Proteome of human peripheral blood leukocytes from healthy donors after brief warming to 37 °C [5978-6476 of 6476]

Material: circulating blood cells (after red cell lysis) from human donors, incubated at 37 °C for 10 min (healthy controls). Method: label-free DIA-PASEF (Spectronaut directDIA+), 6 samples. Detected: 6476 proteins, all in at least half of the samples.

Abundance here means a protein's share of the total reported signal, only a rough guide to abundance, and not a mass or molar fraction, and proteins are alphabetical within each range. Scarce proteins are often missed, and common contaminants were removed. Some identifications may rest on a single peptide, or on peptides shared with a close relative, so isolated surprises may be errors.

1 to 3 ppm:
* AATK [Q6ZMQ8]
* ABCB1 [P08183]
* ABLIM1 [O14639]
* ABLIM3 [O94929]
* ACBD6 [Q9BR61]
* ACSL6 [A0A494BZW8]
* ACTR6 [Q9GZN1]
* ADAM9 [Q13443]
* ADAT2 [Q7Z6V5]
* ADCY7 [P51828]
* AFMID [Q63HM1]
* AGPAT4 [Q9NRZ5]
* AK4 [P27144]
* AKNA [Q7Z591]
* ALG13 [Q9NP73]
* ANAPC1 [Q9H1A4]
* ANAPC2 [Q9UJX6]
* ANK3 [Q12955]
* AP5B1 [Q2VPB7]
* APBA2 [Q99767]
* ARHGAP10 [A1A4S6]
* ARHGAP12 [Q8IWW6]
* ARID4A [P29374]
* ARL15 [Q9NXU5]
* ARL5A [Q9Y689]
* ASB7 [Q9H672]
* ATF2 [P15336]
* ATG9A [Q7Z3C6]
* ATPAF2 [Q8N5M1]
* BCL3 [P20749]
* BICRA [Q9NZM4]
* BRAT1 [Q6PJG6]
* BRD7 [Q9NPI1]
* C12orf57 [Q99622]
* C1orf162 [Q8NEQ5]
* C1R [P00736]
* C1S [P09871]
* C2orf49 [Q9BVC5]
* C2orf69 [Q8N8R5]
* C4A [P0C0L4]
* C6orf120 [Q7Z4R8]
* CACTIN [Q8WUQ7]
* CACUL1 [Q86Y37]
* CALHM5 [Q8N5C1]
* CAMKK1 [Q8N5S9]
* CASK [O14936]
* CBLB [Q13191]
* CBX8 [Q9HC52]
* CCDC126 [Q96EE4]
* CCDC32 [Q9BV29]
* CCDC51 [Q96ER9]
* CCDC59 [Q9P031]
* CD70 [P32970]
* CD79B [P40259]
* CDK12 [Q9NYV4]
* CDKN1A [P38936]
* CEP41 [A0A6Q8PEV5]
* CFAP298-TCP10L [A0A5F9ZHZ7]
* CHCHD1 [Q96BP2]
* CHD8 [Q9HCK8]
* CHRAC1 [Q9NRG0]
* CIP2A [Q8TCG1]
* CIZ1 [Q9ULV3]
* CKB [P12277]
* CLEC11A [Q9Y240]
* CLEC2B [Q92478]
* CLEC4C [Q8WTT0]
* CLK3 [P49761]
* CLPX [O76031]
* COX7B [P24311]
* CRIP2 [P52943]
* CTNNB1 [P35222]
* CTNND1 [O60716]
* CUSTOS [Q96C57]
* CWC25 [Q9NXE8]
* CYP2S1 [Q96SQ9]
* DCAF16 [Q9NXF7]
* DCAKD [Q8WVC6]
* DCP1A [Q9NPI6]
* DDX31 [Q9H8H2]
* DDX60L [Q5H9U9]
* DESI1 [Q6ICB0]
* DHX37 [Q8IY37]
* DIPK2A [Q8NDZ4]
* DIS3L [Q8TF46]
* DLG3 [Q92796]
* DNAJC16 [Q9Y2G8]
* DNLZ [Q5SXM8]
* DSTYK [Q6XUX3]
* DTNA [A0A7P0T8G2]
* DUS1L [Q6P1R4]
* DUS3L [Q96G46]
* DXO [O77932]
* ENG [P17813]
* EPN2 [O95208]
* ERCC6 [P0DP91]
* ERO1B [Q86YB8]
* EXOG [Q9Y2C4]
* F12 [P00748]
* FAM221A [A4D161]
* FAM78A [Q5JUQ0]
* FASTKD1 [Q53R41]
* FDX1 [P10109]
* FERMT2 [Q96AC1]
* FHL2 [Q14192]
* FOXP1 [Q9H334]
* FTSJ3 [Q8IY81]
* FURIN [P09958]
* FUT8 [Q9BYC5]
* GAN [Q9H2C0]
* GCH1 [P30793]
* GFM2 [Q969S9]
* GLCCI1 [Q86VQ1]
* GLCE [O94923]
* GNA11 [P29992]
* GOLPH3L [Q9H4A5]
* GPATCH11 [Q8N954]
* GPR108 [Q9NPR9]
* GPR183 [P32249]
* GPX7 [Q96SL4]
* GRB10 [Q13322]
* GRK5 [P34947]
* GSTCD [Q8NEC7]
* GSTT2/GSTT2B [P0CG29]
* GTDC1 [Q4AE62]
* GTF2H3 [Q13889]
* GTPBP3 [Q969Y2]
* H2AC20/H2AC18 [Q16777]
* HAVCR2 [Q8TDQ0]
* HECA [Q9UBI9]
* HEMK2 [Q9Y5N5]
* HERC3 [Q15034]
* HEXD [Q8WVB3]
* HGD [Q93099]
* HGF [P14210]
* HIRIP3 [Q9BW71]
* HNMT [P50135]
* HSPA2 [P54652]
* HYCC2 [Q8IXS8]
* ICAM4 [Q14773]
* IDO1 [P14902]
* IFI44L [Q53G44]
* IFNAR2-IL10RB [H0Y3Z8]
* IGF2 [P01344]
* IGHE [P01854]
* IGHV3-9/IGHV3-43D [P01782]
* IGLV3-9 [A0A075B6K5]
* IL2RG [P31785]
* ING5 [Q8WYH8]
* INIP [Q9NRY2]
* IRF2BP1 [Q8IU81]
* ISLR [O14498]
* ITFG2 [Q969R8]
* ITGAV [P06756]
* ITGB5 [P18084]
* ITIH3 [Q06033]
* JCHAIN [P01591]
* JUND [P17535]
* KANSL2 [Q9H9L4]
* KAT2A/KAT2B [Q92830]
* KDELR1/KDELR2 [P24390]
* KDM3A [Q9Y4C1]
* KDM4B [O94953]
* KDM5A [P29375]
* KDM6A [O15550]
* KDM6B [O15054]
* KIAA1143 [Q96AT1]
* KIFBP [Q96EK5]
* KLF4/KLF7/KLF1/… [O43474]
* KRI1 [Q8N9T8]
* L3MBTL3 [Q96JM7]
* LAMC1 [P11047]
* LANCL3 [Q6ZV70]
* LBP [P18428]
* LENG8 [Q96PV6]
* LGALS12 [Q96DT0]
* LIG1 [P18858]
* LIME1 [Q9H400]
* LIN9 [Q5TKA1]
* LIX1L [Q8IVB5]
* LLGL1 [Q15334]
* LLPH [Q9BRT6]
* LMF2 [Q9BU23]
* LRRC8D [Q7L1W4]
* LUZP1 [Q86V48]
* LY9 [Q9HBG7]
* LYRM9 [A8MSI8]
* MAML1 [Q92585]
* MAP4K5 [Q9Y4K4]
* MATK [P42679]
* MB [P02144]
* MCAT [Q8IVS2]
* MCOLN1 [Q9GZU1]
* MCRS1 [Q96EZ8]
* MDN1 [Q9NU22]
* MED11 [Q9P086]
* MED25 [Q71SY5]
* MED6 [O75586]
* MGME1 [Q9BQP7]
* MIEF1 [Q9NQG6]
* MILR1 [Q7Z6M3]
* MINK1 [Q8N4C8]
* MKKS [Q9HB66]
* MKLN1 [Q9UL63]
* MKRN2 [Q9H000]
* MMAA [Q8IVH4]
* MMTAG2 [Q9BU76]
* MNAT1 [P51948]
* MOCS3 [O95396]
* MORF4L2 [Q15014]
* MPHOSPH6 [Q99547]
* MR1 [Q95460]
* MRPL14 [Q6P1L8]
* MRPL30 [Q8TCC3]
* MRPL40 [Q9NQ50]
* MRPS24 [Q96EL2]
* MRRF [Q96E11]
* MT-ND3 [P03897]
* MTF2 [Q9Y483]
* MTRF1L [Q9UGC7]
* NAGPA [Q9UK23]
* NCBP2 [P52298]
* NECTIN1 [Q15223]
* NFKBIA [P25963]
* NFRKB [Q6P4R8]
* NFXL1 [Q6ZNB6]
* NIP7 [Q9Y221]
* NLRC5 [Q86WI3]
* NNMT [P40261]
* NOC4L [Q9BVI4]
* NOL6 [Q9H6R4]
* NOP16 [Q9Y3C1]
* NPRL3 [Q12980]
* NUDT12 [Q9BQG2]
* NUDT7 [P0C024]
* NUP42 [O15504]
* NXT2 [Q9NPJ8]
* OASL [Q15646]
* PAK1IP1 [Q9NWT1]
* PANX1 [Q96RD7]
* PAPOLG [Q9BWT3]
* PAX5 [Q02548]
* PCOLCE [Q15113]
* PDF [Q9HBH1]
* PDRG1 [Q9NUG6]
* PEX3 [P56589]
* PEX5 [P50542]
* PHF14 [O94880]
* PIBF1 [Q8WXW3]
* PIK3CA [P42336]
* PINX1 [Q96BK5]
* POLD2 [A0A087WWF6]
* POLG [P54098]
* POLR1E [Q9GZS1]
* POLR1F [Q3B726]
* POLR2I [P36954]
* POLR2M [Q6EEV4]
* POLR3B [Q9NW08]
* POT1 [Q9NUX5]
* PPP1R12B [O60237]
* PPP1R14A [Q96A00]
* PPP1R14B [Q96C90]
* PRCC [Q92733]
* PRKAB2 [O43741]
* PRMT9 [Q6P2P2]
* PROK2 [Q9HC23]
* PRPF18 [Q99633]
* PRR12 [Q9ULL5]
* PTGER4 [P35408]
* PTK7 [Q13308]
* PTRH2 [Q9Y3E5]
* PYGO2 [Q9BRQ0]
* QTRT2 [Q9H974]
* RAB3A [P20336]
* RBMXL1 [Q96E39]
* RCBTB1 [Q8NDN9]
* RETSAT [Q6NUM9]
* RFXAP [O00287]
* RIF1 [Q5UIP0]
* RILPL1 [Q5EBL4]
* RIT1 [Q92963]
* ROGDI [Q9GZN7]
* RPL39/RPL39P5 [P62891]
* RPL7L1 [Q6DKI1]
* RPS26/RPS26P11 [P62854]
* RPS29 [P62273]
* RRP7A [Q9Y3A4]
* RRS1 [Q15050]
* S100B [A8MRB1]
* SAMD1 [Q6SPF0]
* SAV1 [Q9H4B6]
* SCYL3 [Q8IZE3]
* SDHAF4 [Q5VUM1]
* SEC14L1 [Q92503]
* SEC14L2 [O76054]
* SEC14L4 [Q9UDX3]
* SECTM1 [Q8WVN6]
* SENP1 [Q9P0U3]
* SEPTIN8 [Q92599]
* SERPINA7 [P05543]
* SESTD1 [Q86VW0]
* SIRT1 [E9PC49]
* SLC11A1 [P49279]
* SLC35D3 [Q5M8T2]
* SLC7A1 [P30825]
* SLC7A5 [Q01650]
* SMAD1 [Q15797]
* SMARCAL1 [Q9NZC9]
* SMPD3 [Q9NY59]
* SPATS2L [Q9NUQ6]
* SPECC1L [Q69YQ0]
* STARD5 [Q9NSY2]
* STK25 [O00506]
* SUPT20H [Q8NEM7]
* SUPT7L [O94864]
* TAF10 [Q12962]
* TAMM41 [Q96BW9]
* TANGO6 [Q9C0B7]
* TAOK2 [Q9UL54]
* TBC1D20 [Q96BZ9]
* TBC1D8 [O95759]
* TBKBP1 [A7MCY6]
* TBPL1 [P62380]
* TBX21 [Q9UL17]
* TBXA2R [P21731]
* TCAF2 [A6NFQ2]
* TCF20 [Q9UGU0]
* TCL1A [P56279]
* TELO2 [Q9Y4R8]
* TERF1 [P54274]
* TGFBR1 [P36897]
* TMCC2 [O75069]
* TMEM163 [Q8TC26]
* TMEM165 [Q9HC07]
* TMEM9 [Q9P0T7]
* TMIGD2 [Q96BF3]
* TMOD2 [Q9NZR1]
* TNFRSF14 [Q92956]
* TNRC6B [Q9UPQ9]
* TNS3 [Q68CZ2]
* TOMM6 [Q96B49]
* TOR3A [Q9H497]
* TRAV26-1 [A0A087WT03]
* TRIM11 [Q96F44]
* TRIM14 [Q14142]
* TRIM16 [O95361]
* TRIM24 [O15164]
* TRMT1 [Q9NXH9]
* TSPAN15 [O95858]
* TSPAN32 [Q96QS1]
* TTC19 [Q6DKK2]
* TTC32 [Q5I0X7]
* TUBGCP6 [Q96RT7]
* TWSG1 [Q9GZX9]
* UBAC2 [Q8NBM4]
* UBASH3A [P57075]
* USP16 [Q9Y5T5]
* UTP15 [Q8TED0]
* UTP25 [Q68CQ4]
* VPS13D [Q5THJ4]
* WDFY2 [Q96P53]
* WDR4 [P57081]
* WDR74 [Q6RFH5]
* WDR89 [Q96FK6]
* WDSUB1 [Q8N9V3]
* WIPF2 [Q8TF74]
* XPNPEP3 [Q9NQH7]
* YRDC [Q86U90]
* YY1AP1 [Q9H869]
* ZCCHC17 [Q9NP64]
* ZDHHC12 [Q96GR4]
* ZNF280D [Q6N043]
* ZNF326 [Q5BKZ1]
* ZNF346 [Q9UL40]
* ZNF451 [Q9Y4E5]
* ZNF598 [H3BPG6]
* ZNF622 [Q969S3]
* ZNF740 [Q8NDX6]
* ZNRD2 [O60232]
* ZYG11B [Q9C0D3]

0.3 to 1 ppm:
* A0A2R8Y3M9 – Group XIIA secretory phospholipase A2
* ABITRAM [Q9NX38]
* ADGRG5 [Q8IZF4]
* AK6 [Q9Y3D8]
* ARFIP2 [P53365]
* ARHGEF12 [Q9NZN5]
* ARNT [P27540]
* ATG101 [Q9BSB4]
* BNIP3L/BNIP3 [O60238]
* BOLA3 [Q53S33]
* C8B [P07358]
* C8G [P07360]
* CABIN1 [Q9Y6J0]
* CCND3 [P30281]
* CEACAM21 [Q3KPI0]
* CEP63 [A0A804HHU4]
* CHML [P26374]
* CLASRP [Q8N2M8]
* CMYA5 [Q8N3K9]
* COIL [P38432]
* CPEB4 [Q17RY0]
* CREB5 [Q02930]
* CTU1 [Q7Z7A3]
* DCAF13 [Q9NV06]
* DCP1B [Q8IZD4]
* DCUN1D4 [Q92564]
* DDX52 [Q9Y2R4]
* DPY19L2 [Q6NUT2]
* EXOC3L4 [Q17RC7]
* EYA3 [Q99504]
* F13B [P05160]
* FAM133B [Q5BKY9]
* FASTKD5 [Q7L8L6]
* FBLN5 [Q9UBX5]
* FCGR2B [P31994]
* FOLR2 [P14207]
* GLI4 [P10075]
* GPR180 [Q86V85]
* GXYLT1 [Q4G148]
* H3C1 [P68431]
* HBP1 [O60381]
* HPGD [P15428]
* HTRA3 [P83110]
* ICE2 [Q659A1]
* IFNGR1 [P15260]
* IL4I1 [Q96RQ9]
* KLHDC4 [Q8TBB5]
* KMT2C [A0A7P0TAI3]
* KMT2D [O14686]
* KTI12 [Q96EK9]
* LDB1 [Q86U70]
* LMBRD1 [Q9NUN5]
* LMO4 [P61968]
* MAPK12 [P53778]
* MAPRE3 [Q9UPY8]
* MASP2 [A0A8V8TP45]
* MBD3 [O95983]
* MFSD9 [Q8NBP5]
* MMP1 [P03956]
* MPL [P40238]
* MRPL32 [Q9BYC8]
* MTPAP [Q9NVV4]
* MXRA7 [P84157]
* NCAM1 [P13591]
* OCC1 [Q8TAD7]
* PALM2AKAP2 [Q9Y2D5]
* PAM [P19021]
* PDCD2 [Q16342]
* PDGFD [Q9GZP0]
* PLCB1 [Q9NQ66]
* PNMA8C [A0A1B0GUJ8]
* POLR3A [O14802]
* POP5 [Q969H6]
* PPIP5K1 [Q6PFW1]
* PPTC7 [Q8NI37]
* PREPL [Q4J6C6]
* PRKAG2 [Q9UGJ0]
* RAD1 [O60671]
* RCC1L [Q96I51]
* RCN2 [Q14257]
* RECK [O95980]
* RELL1 [Q8IUW5]
* RFXANK [O14593]
* RHBDD2 [Q6NTF9]
* RNF130 [Q86XS8]
* RNF169 [Q8NCN4]
* ROMO1 [P60602]
* RPAIN [Q86UA6]
* RUFY3 [Q7L099]
* SELENOS [Q9BQE4]
* SENP3 [Q9H4L4]
* SENP8 [Q96LD8]
* SIL1 [Q9H173]
* SLAMF1 [Q13291]
* SLAMF6 [Q96DU3]
* SLC35A3 [A0A1W2PNF0]
* SMPD1 [P17405]
* SSU72L6 [A0A1W2PR75]
* TAGLN3 [Q9UI15]
* TBC1D4 [O60343]
* TFDP3 [Q5H9I0]
* TLR6 [Q9Y2C9]
* TMEM14C [Q9P0S9]
* TMEM164 [Q5U3C3]
* TNRC6C [K7EKN9]
* TPCN1 [Q9ULQ1]
* TSPO [P30536]
* TXNDC15 [Q96J42]
* TXNL4B [Q9NX01]
* UBA52 [P62987]
* UBR3 [Q6ZT12]
* UPF3A [Q9H1J1]
* URB2 [Q14146]
* USP34 [Q70CQ2]
* VARS2 [A0A0A0MTG1]
* VAV2 [P52735]
* VMA22 [Q96NT0]
* WDR6 [Q9NNW5]
* ZEB2 [O60315]